Title: GLYMA_08G050100 T-complex protein 1 subunit delta in Glycine max

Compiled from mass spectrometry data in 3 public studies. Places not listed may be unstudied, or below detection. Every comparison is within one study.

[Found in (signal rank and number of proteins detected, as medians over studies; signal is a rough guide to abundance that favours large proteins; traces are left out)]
leaf  #580 of 4500 (2 studies, 560 to 600)
root  #1700 of 5500 (1 study)

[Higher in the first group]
flooding (2 days) vs non-flooded, in wild type — roots including hypocotyl of 4-day-old soybean seedlings, cultivar Enrei — 2-fold (n=3)
flooding (2 days) vs non-flooded, in mutant line — roots including hypocotyl of 4-day-old soybean seedlings, flooding-tolerant mutant line — 1.6-fold (n=3)